Rattus norvegicus Rnmt (mRNA cap guanine-N(7) methyltransferase)

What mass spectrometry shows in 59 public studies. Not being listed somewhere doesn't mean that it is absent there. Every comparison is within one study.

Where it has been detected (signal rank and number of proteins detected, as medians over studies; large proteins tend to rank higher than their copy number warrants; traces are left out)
- heart primordium; #790 of 7200 (1 study)
- neurointermediate lobe of pituitary; #880 of 7400 (2 studies, 710 to 1000)
- primitive heart tube; #1100 of 7100 (1 study)
- ependymal cells; #580 of 1100 (1 study)
- cultured neuronal cells; #1400 of 6300 (1 study)
- PC12 cells; #1000 of 3600 (3 studies, 610 to 1500)
- INS-1E cells; #1400 of 6300 (2 studies, 1300 to 1500)
- cortical neurons; #1100 of 3300 (2 studies, 1000 to 1100)
- oligodendrocyte precursor cells; #1200 of 3400 (1 study)
- NR8383 cells; #1600 of 6000 (1 study)
- lateral septum; #1300 of 3800 (1 study)
- INS-1 cells; #1500 of 5000 (1 study)
- thymus; #1300 of 3800 (1 study)
- INS-1 832/13 cells; #1300 of 3200 (1 study)
- cerebellum molecular layer; #1700 of 5100 (1 study)
- spinal cord; #2000 of 6200 (3 studies, 2000 to 4600)
- frontal cortex; #2100 of 5800 (2 studies, 1400 to 2800)
- spleen; #1400 of 2600 (1 study)
- cerebellar white matter; #2000 of 4900 (1 study)
- lung; #2600 of 7600 (2 studies, 2100 to 3000)
- hippocampus; #2100 of 4800 (7 studies, 1600 to 3200)
- cardiomyocyte-neuron co-culture; #1600 of 2500 (1 study)
- ovary; #1600 of 2300 (1 study)
- bone marrow mesenchymal stromal cells; #2800 of 7300 (1 study)
- kidney; #2900 of 7300 (3 studies, 2100 to 3200)
- medial amygdala; #2300 of 4500 (1 study)
- RCS cells; #2100 of 3400 (1 study)
- medial prefrontal cortex; #2500 of 4500 (1 study)
- submandibular gland; #2500 of 4700 (1 study)
- liver; #2300 of 3700 (3 studies, 1900 to 2400)
- cardiomyocytes; #2600 of 4700 (2 studies)
- brain; #2300 of 3600 (4 studies, 1600 to 2700)
- heart; #3100 of 6500 (2 studies, 2600 to 3700)
- heart left ventricle; #2200 of 3300 (1 study)
- atrial cardiomyocytes; #2600 of 4400 (1 study)
- glomerulus; #3200 of 6200 (1 study)
- testis; #3000 of 5600 (1 study)
- right atrium; #3100 of 5700 (1 study)
- astrocytes; #2500 of 3700 (1 study)
- left atrium; #3200 of 5600 (1 study)
- trigeminal ganglion; #3000 of 4800 (1 study)
- R28 cells; #2800 of 4200 (1 study)
- left ventricle; #3200 of 5400 (1 study)
- right ventricle; #3300 of 5300 (1 study)
- kidney tubules; #3600 of 5900 (1 study)
- nucleus accumbens; #3700 of 5900 (2 studies, 2600 to 4800)

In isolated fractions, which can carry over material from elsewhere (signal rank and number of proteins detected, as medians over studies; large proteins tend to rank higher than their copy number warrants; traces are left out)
- INS-1E cells, nucleus; #1200 of 9300 (1 study)
- INS-1E cells, cytoplasm; #1400 of 6800 (1 study)
- INS-1E cells, membranes; #1900 of 9300 (1 study)

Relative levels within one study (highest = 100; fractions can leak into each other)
- fractions of INS-1E cells: nucleus 100, cytoplasm 64, whole 52, membranes 37

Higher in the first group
- membrane-enriched fraction of rat L6 myoblast cell line differentiated into myotubes; 7-day myotubes vs undifferentiated myoblasts: 1.4-fold (n=3)

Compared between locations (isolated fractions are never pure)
- Rattus norvegicus INS-1E cells; membrane fraction vs total lysate: 1.7-fold lower (n=3)
- Rattus norvegicus INS-1E cells; nucleus vs total lysate: 1.8-fold higher (n=3)

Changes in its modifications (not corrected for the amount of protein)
- S94 phosphorylation (Q5U2U7): differentiated rat L6 myotubes; DNP vs untreated: 1.5-fold lower (n=4)
- S94 phosphorylation (Q5U2U7): differentiated rat L6 myotubes; thapsigargin vs untreated: 1.5-fold higher (n=4)